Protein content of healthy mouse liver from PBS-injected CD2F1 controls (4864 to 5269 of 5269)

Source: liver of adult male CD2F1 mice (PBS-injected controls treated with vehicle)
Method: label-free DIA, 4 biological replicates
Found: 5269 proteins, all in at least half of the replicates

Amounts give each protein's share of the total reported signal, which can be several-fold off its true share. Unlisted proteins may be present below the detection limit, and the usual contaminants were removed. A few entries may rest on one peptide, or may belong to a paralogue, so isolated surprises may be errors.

Gene name,Accession,Abundance (ppm),Found in
Mcam,Q8R2Y2,3.6,2/4
Vps37a,Q8CHS8,3.6,4/4
Clasp2,Q8BRT1,3.5,4/4
Ints4,Q8CIM8,3.5,4/4
Tsc2,Q61037,3.5,4/4
Atp2c1,Q80XR2,3.5,4/4
Abcg5,Q99PE8,3.5,4/4
Fntb,Q8K2I1,3.5,4/4
Hmgn1,P18608,3.5,2/4
Camk2d,Q6PHZ2,3.5,3/4
Kiaa1671,Q8BRV5,3.5,4/4
Rap2b,P61226,3.5,4/4
Slc38a10,Q5I012,3.5,4/4
Abcc9,P70170,3.5,3/4
Atraid,Q6PGD0,3.5,4/4
Poglut1,Q8BYB9,3.5,4/4
Amn,Q99JB7,3.5,4/4
Adgrb1,Q3UHD1,3.4,4/4
Cyp2j6,O54750,3.4,4/4
Agpat1,O35083,3.4,3/4
Lxn,P70202,3.4,3/4
Prkca,P20444,3.4,4/4
Shb,Q6PD21,3.4,2/4
Aqr,Q8CFQ3,3.4,4/4
Las1l,A2BE28,3.4,4/4
Mcmbp,Q8R3C0,3.4,4/4
S100a4,P07091,3.4,4/4
Eno3,P21550,3.4,3/4
Gla,P51569,3.4,4/4
Itch,Q8C863,3.4,4/4
Coch,Q62507,3.3,3/4
Gtf3c5,Q8R2T8,3.3,4/4
Nfyb,P63139,3.3,4/4
Atp5mc2/Atp5mc3/Atp5mc1,P56383,3.3,4/4
Ttc33,Q9D6K7,3.3,4/4
Dus2,Q9D7B1,3.3,4/4
Impact,O55091,3.3,4/4
Cbfb,Q08024,3.3,4/4
Ppm1l,Q8BHN0,3.3,4/4
Slc35f6,Q8VE96,3.3,4/4
Atxn3,Q9CVD2,3.3,4/4
Rpa3,Q9CQ71,3.3,4/4
Brat1,Q8C3R1,3.3,3/4
Ngp,O08692,3.3,4/4
Arhgef15,Q5FWH6,3.3,4/4
H2-Ab1,P01921,3.3,4/4
Mios,Q8VE19,3.2,4/4
Tacc2,Q9JJG0,3.2,3/4
Katnb1,Q8BG40,3.2,4/4
Rnf135,Q9CWS1,3.2,4/4
Trex1,Q91XB0,3.2,4/4
Armc6,Q8BNU0,3.2,4/4
Gcgr,Q61606,3.2,4/4
Gtf2e1,Q9D0D5,3.2,4/4
Gtpbp10,Q8K013,3.2,4/4
Rrm1,P07742,3.2,4/4
Jtb,O88824,3.2,4/4
Angptl3,Q9R182,3.2,4/4
Trmt2a,Q8BNV1,3.2,4/4
Stradb,Q8K4T3,3.2,4/4
Nras,P08556,3.2,2/4
Parvb,Q9ES46,3.2,4/4
Phaf1,Q922R1,3.1,4/4
Mad1l1,Q9WTX8,3.1,4/4
Asah2,Q9JHE3,3.1,4/4
Camk1,Q91YS8,3.1,4/4
Gfra1,P97785,3.1,4/4
IntS13,Q8QZV7,3.1,3/4
Pum1,Q80U78,3.1,4/4
Mapk8,Q91Y86,3.1,4/4
Aamdc,Q8R0P4,3.1,4/4
Myo9b,Q9QY06,3.1,4/4
Ppan,Q91YU8,3.1,4/4
Kiaa2013,Q91X21,3.1,4/4
Cyp17a1,P27786,3.1,4/4
Tmprss9,P69525,3.1,4/4
Dip2b,Q3UH60,3.1,2/4
C1rb/C1ra,Q8CFG9,3.1,4/4
Aaas,P58742,3.1,4/4
Rrp12,Q6P5B0,3.1,4/4
Arf2,Q8BSL7,3.1,4/4
Card19,Q9D1I2,3.1,4/4
Elp4,Q9ER73,3,4/4
Col5a2,Q3U962,3,2/4
Map1lc3b,Q9CQV6,3,4/4
C1qa,P98086,3,2/4
Dock7,Q8R1A4,3,4/4
Tep1,P97499,3,4/4
Slc12a4,Q9JIS8,3,3/4
Wdr46,Q9Z0H1,3,4/4
Rnf123,Q5XPI3,3,4/4
Paxbp1,P58501,3,4/4
Uri1,Q3TLD5,3,3/4
Brd4,Q9ESU6,3,4/4
Atpsckmt,Q9D1Z3,3,4/4
Dnaaf10,Q8BGF3,3,4/4
Shroom2,A2ALU4,3,4/4
Cav1,P49817,3,4/4
Elovl6,Q920L5,2.9,4/4
Nostrin,Q6WKZ7,2.9,4/4
Wrn,O09053,2.9,3/4
Slc13a3,Q91Y63,2.9,3/4
F13b,Q07968,2.9,3/4
Noc4l,Q8BHY2,2.9,3/4
Shroom1,Q5SX79,2.9,4/4
Atm,Q62388,2.9,4/4
Pih1d1,Q9CQJ2,2.9,3/4
Clcn2,Q9R0A1,2.9,4/4
Cops7b,Q8BV13,2.9,4/4
Brd3,Q8K2F0,2.9,4/4
Ints12,Q9D168,2.9,3/4
Pelp1,Q9DBD5,2.9,4/4
Th,P24529,2.9,4/4
Lyrm2,Q8R033,2.9,4/4
Wtap,Q9ER69,2.8,3/4
Golga1,Q9CW79,2.8,4/4
Tbc1d10a,P58802,2.8,4/4
Pag1,Q3U1F9,2.8,4/4
Rfc3,Q8R323,2.8,4/4
Ogfod1,Q3U0K8,2.8,4/4
Prph,P15331,2.8,2/4
Prkar1b,P12849,2.8,3/4
Tbl3,Q8C4J7,2.8,4/4
Ccdc127,Q3TC33,2.8,3/4
Armc8,Q9DBR3,2.8,4/4
Bco1,Q9JJS6,2.8,4/4
Wwox,Q91WL8,2.7,3/4
Kcmf1,Q80UY2,2.7,4/4
Rnf214,Q8BFU3,2.7,4/4
Hgh1,Q8C3I8,2.7,2/4
Tnfaip1,O70479,2.7,2/4
Cdh5,P55284,2.7,3/4
Glipr2,Q9CYL5,2.7,4/4
Rnf7,Q9WTZ1,2.7,4/4
Gmfg,Q9ERL7,2.7,3/4
Camsap3,Q80VC9,2.7,4/4
Polr2j,O08740,2.7,4/4
Cplx3,Q8R1B5,2.7,4/4
Cpeb4/Cpeb3/Cpeb2,Q7TN98,2.7,2/4
Isy1,Q69ZQ2,2.7,4/4
Prg4,Q9JM99,2.7,4/4
Rcsd1,Q3UZA1,2.6,2/4
Syne2,Q6ZWQ0,2.6,4/4
Tmem102,Q3UPR7,2.6,4/4
Gnb4,P29387,2.6,4/4
Cmtm6,Q9CZ69,2.6,4/4
Atl1,Q8BH66,2.6,2/4
Anapc1,P53995,2.6,3/4
Ceacam2,Q925P2,2.6,4/4
Stard13,Q923Q2,2.6,4/4
Sun3,Q5SS91,2.6,2/4
Wdr7,Q920I9,2.6,4/4
F5,O88783,2.6,4/4
Agps,Q8C0I1,2.5,4/4
Borcs6,Q9D6W8,2.5,3/4
Ripk1,Q60855,2.5,4/4
Golt1a,Q9DCQ3,2.5,2/4
Hyal1,Q91ZJ9,2.5,3/4
Slc44a1,Q6X893,2.5,4/4
St3gal3,P97325,2.5,2/4
Rab30,Q923S9,2.5,3/4
Nedd4l,Q8CFI0,2.5,2/4
Rnf25,Q9QZR0,2.5,3/4
Lrrc8d,Q8BGR2,2.4,3/4
Igfbp3,P47878,2.4,4/4
Polr1b,P70700,2.4,3/4
Mkrn1,Q9QXP6,2.4,4/4
Gpr39,Q5U431,2.4,4/4
B3galt1,O54904,2.4,3/4
Slc25a40,Q8BGP6,2.4,4/4
Dock4,P59764,2.4,4/4
Tox4,Q8BU11,2.3,4/4
P18525,P18525,2.3,2/4
Saraf,Q8R3Q0,2.3,3/4
Cog6,Q8R3I3,2.3,4/4
Smg1,Q8BKX6,2.3,4/4
Ttc19,Q8CC21,2.3,4/4
Maea,Q4VC33,2.3,4/4
Zc3h13,E9Q784,2.3,4/4
Cnot7,Q60809,2.3,4/4
Bmal1,Q9WTL8,2.3,4/4
Thoc7,Q7TMY4,2.3,4/4
Rnf149,Q3U2C5,2.3,4/4
Ints9,Q8K114,2.3,4/4
Ralgapa2,A3KGS3,2.3,4/4
Slc25a35,Q5SWT3,2.2,4/4
Slfn5,Q8CBA2,2.2,3/4
Fbxl15,Q91W61,2.2,4/4
Polr2g,P62488,2.2,2/4
Mpo,P11247,2.2,4/4
Znf830,Q8R1N0,2.2,3/4
Thoc5,Q8BKT7,2.2,4/4
Tcn2,O88968,2.2,3/4
H2bc21/H2bc26/H2bu2,Q64524,2.2,4/4
Lmbrd2,Q8C561,2.2,4/4
Tdrd7,Q8K1H1,2.2,4/4
Tgtp2/Tgtp1,Q3T9E4,2.2,4/4
Maged1,Q9QYH6,2.1,4/4
Tbc1d22a,Q8R5A6,2.1,4/4
Ythdc2,B2RR83,2.1,3/4
Iqsec1,Q8R0S2,2.1,4/4
Ptp4a1,Q63739,2.1,4/4
Exoc5,Q3TPX4,2.1,4/4
Ptpn12,P35831,2.1,4/4
Vhl,P40338,2.1,3/4
Csf1r,P09581,2.1,4/4
Sp1,O89090,2.1,2/4
Bnip2,O54940,2.1,4/4
Ppp1r14b,Q62084,2.1,4/4
Tas2r125,Q7M710,2.1,4/4
Pcid2,Q8BFV2,2.1,4/4
Pik3c2a,Q61194,2.1,4/4
Lmbrd1,Q8K0B2,2,4/4
Src,P05480,2,4/4
Crygn,Q8VHL5,2,2/4
Insig2,Q91WG1,2,4/4
Fam219b,Q14DQ1,2,4/4
Nectin3,Q9JLB9,2,2/4
Stat6,P52633,2,4/4
Msr1,P30204,2,4/4
Lin9,Q8C735,2,3/4
Dcaf5,Q80T85,2,3/4
Cdca3,Q99M54,2,4/4
Cebpzos,Q8BTE5,2,3/4
Tmem201,A2A8U2,2,4/4
Jpt1,P97825,2,2/4
Plp2,Q9R1Q7,2,4/4
Ccdc9,Q8VC31,2,4/4
Chm,Q9QXG2,1.9,4/4
Rad50,P70388,1.9,4/4
C2,P21180,1.9,4/4
Scaf4,Q7TSH6,1.9,4/4
Mustn1,Q99JI1,1.9,2/4
Galnt4,O08832,1.9,4/4
Dnajc17,Q91WT4,1.9,4/4
Ifitm1,Q9D103,1.9,3/4
Slc12a9,Q99MR3,1.9,2/4
Irs1,P35569,1.9,4/4
Skap2,Q3UND0,1.8,4/4
Hnf1a,P22361,1.8,4/4
Ppp1r12b,Q8BG95,1.8,3/4
Rreb1,Q3UH06,1.8,4/4
Psen2,Q61144,1.8,3/4
Slc38a2,Q8CFE6,1.8,3/4
Usp30,Q3UN04,1.8,2/4
Vps33b,P59016,1.8,3/4
Fam20b,Q8VCS3,1.8,4/4
Nup43,P59235,1.8,3/4
Edc3,Q8K2D3,1.8,3/4
Tectb,O08524,1.8,3/4
Necab1,Q8BG18,1.7,3/4
Fmo3,P97501,1.7,4/4
Nbr1,P97432,1.7,2/4
Rab3a,P63011,1.7,2/4
Wdtc1,Q80ZK9,1.7,3/4
Sash1,P59808,1.7,4/4
Tnfrsf1a,P25118,1.7,2/4
Plxnc1,Q9QZC2,1.7,2/4
Fabp7,P51880,1.7,2/4
Bcr,Q6PAJ1,1.7,4/4
Ahsp,Q9CY02,1.7,4/4
Rbm27,Q5SFM8,1.7,4/4
Zcchc24,B2RVL6,1.7,4/4
Pop4,Q9CR08,1.6,4/4
Adam9,Q61072,1.6,4/4
Nos1,Q9Z0J4,1.6,4/4
Ano6,Q6P9J9,1.6,4/4
Mcl1,P97287,1.6,4/4
Habp2,Q8K0D2,1.6,4/4
Fras1,Q80T14,1.5,4/4
Cyria,Q8BHZ0,1.5,4/4
Rpap1,Q80TE0,1.5,3/4
Agpat5,Q9D1E8,1.5,4/4
Hamp,Q9EQ21,1.5,4/4
Adat1,Q9JHI2,1.5,2/4
Ehbp1,Q69ZW3,1.5,4/4
Tbl1xr1,Q8BHJ5,1.5,4/4
Mink1,Q9JM52,1.5,2/4
Cdc16,Q8R349,1.5,3/4
Aoc3,O70423,1.5,2/4
Akap8l,Q9R0L7,1.5,4/4
Zfand1,Q8BFR6,1.4,2/4
Tnrc6b,Q8BKI2,1.4,4/4
Ip6k1,Q6PD10,1.4,4/4
Dop1b,Q3UHQ6,1.4,4/4
Anks1a,P59672,1.4,2/4
Q8K039,Q8K039,1.4,4/4
Dpcd,Q8BPA8,1.4,4/4
Vcpkmt,Q8C436,1.4,3/4
Reps1,O54916,1.4,4/4
Basp1,Q91XV3,1.4,3/4
Lyrm9,Q3UN90,1.3,4/4
Fbxo9,Q8BK06,1.3,4/4
Higd2a,Q9CQJ1,1.3,4/4
Nol6,Q8R5K4,1.3,3/4
Actg1,P63260,1.3,3/4
Ncf1,Q09014,1.3,2/4
Nipbl,Q6KCD5,1.2,3/4
Rab3il1,Q8VDV3,1.2,3/4
Slc27a1,Q60714,1.2,2/4
Etv6,P97360,1.2,4/4
Gpc4,P51655,1.2,3/4
Bcar1,Q61140,1.2,4/4
Ppic,P30412,1.2,2/4
Sec61a2,Q9JLR1,1.2,3/4
Wdr44,Q6NVE8,1.2,4/4
Dda1,Q9D9Z5,1.2,4/4
Mt1,P02802,1.2,4/4
Irf2bp2,E9Q1P8,1.1,2/4
Twf2,Q9Z0P5,1.1,2/4
Pbrm1,Q8BSQ9,1.1,3/4
Apbb1ip,Q8R5A3,1.1,4/4
Fgd6,Q69ZL1,1.1,4/4
Akap10,O88845,1.1,3/4
Srgap2,Q91Z67,1.1,2/4
Slc36a1,Q8K4D3,1.1,2/4
Ndel1,Q9ERR1,1.1,3/4
Hk3,Q3TRM8,1.1,4/4
Stk39,Q9Z1W9,1.1,2/4
Rsrc2,A2RTL5,1,2/4
Zswim8,Q3UHH1,1,2/4
Cd151,O35566,1,4/4
Cnnm3,Q32NY4,1,4/4
Cntfr,O88507,1,2/4
Cfp,P11680,1,4/4
Smarcc1,P97496,0.99,2/4
Wdr70,Q3TWF6,0.97,2/4
Mta3,Q924K8,0.94,4/4
H2-T23,P06339,0.92,4/4
Slc39a9,Q8BFU1,0.92,4/4
Cdh13,Q9WTR5,0.91,4/4
Tmem176b,Q9R1Q6,0.9,4/4
Rabgef1,Q9JM13,0.9,3/4
Tor3a,Q9ER38,0.88,3/4
Tmem59,Q9QY73,0.87,2/4
Ang,P21570,0.87,4/4
Bet1l,O35153,0.86,2/4
Arhgap45,Q3TBD2,0.85,2/4
Gpsm2,Q8VDU0,0.85,3/4
Lsp1,P19973,0.82,2/4
Cyld,Q80TQ2,0.82,2/4
Adcy9,P51830,0.79,3/4
Cdk12,Q14AX6,0.78,3/4
Thbd,P15306,0.78,2/4
Atg2b,Q80XK6,0.78,2/4
Cep170b,Q80U49,0.75,3/4
Dapk2,Q8VDF3,0.73,2/4
Slc8b1,Q925Q3,0.73,3/4
Ttc3,O88196,0.72,2/4
Sbf2,E9PXF8,0.71,4/4
Mettl1,Q9Z120,0.7,2/4
Slc35e3,Q6PGC7,0.7,2/4
Ptpn3,A2ALK8,0.69,2/4
Cdc42bpg,Q80UW5,0.69,4/4
Angel2,Q8K1C0,0.68,4/4
Plcd4,Q8K3R3,0.68,2/4
Pak1ip1,Q9DCE5,0.68,2/4
Asap2,Q7SIG6,0.67,2/4
Tfcp2,Q9ERA0,0.65,2/4
Glmn,Q8BZM1,0.63,2/4
Ltbp4,Q8K4G1,0.62,2/4
App,P12023,0.62,2/4
Itga8,A2ARA8,0.61,2/4
Inip,Q3TXT3,0.61,4/4
Tsc1,Q9EP53,0.55,4/4
Ap4b1,Q9WV76,0.55,3/4
Efna1,P52793,0.55,2/4
Ros1,Q78DX7,0.54,2/4
Ebpl,Q9D0P0,0.53,4/4
Ccdc12,Q8R344,0.53,3/4
Tspan14,Q8QZY6,0.51,3/4
Asb13,Q8VBX0,0.49,4/4
Adam17,Q9Z0F8,0.48,3/4
Plek,Q9JHK5,0.47,2/4
P84750,P84750,0.47,2/4
Abr,Q5SSL4,0.43,2/4
Nt5c3b,Q3UFY7,0.42,2/4
Abcb1a,P21447,0.41,2/4
Casp1,P29452,0.41,3/4
Arhgap12,Q8C0D4,0.39,2/4
Gimap8,Q75N62,0.37,2/4
Cux1,P70403,0.36,2/4
Tbce,Q8CIV8,0.35,3/4
Golph3l,Q8R088,0.33,2/4
Taok1,Q5F2E8,0.31,3/4
Pikfyve,Q9Z1T6,0.29,2/4
Zfyve19,Q9DAZ9,0.25,4/4
Mcm3,P25206,0.24,2/4
Naa16,Q9DBB4,0.22,4/4
Kdm3b,Q6ZPY7,0.22,3/4
Leprotl1,Q9CQ74,0.19,2/4
Hmga2,P52927,0.18,2/4
Tmem51,Q99LG1,0.16,2/4
Ighv1-62-3/Ighv1-72,P01748,0.14,2/4
Mt2,P02798,0.11,4/4
Q9CX25,Q9CX25,0.09,2/4
Hook1,Q8BIL5,0.088,3/4
Patl1,Q3TC46,0.047,4/4
Crybb3,Q9JJU9,0.03,2/4
Nos1ap,Q9D3A8,0.02,2/4
Eif1b,Q9CXU9,0.0015,4/4
Gls,D3Z7P3,0.0014,2/4
Dop1a,Q8BL99,0.0012,2/4
Ing3,Q8VEK6,0.00076,2/4
Tnfrsf14,Q80WM9,0.00062,2/4
Terf2,O35144,0.00062,2/4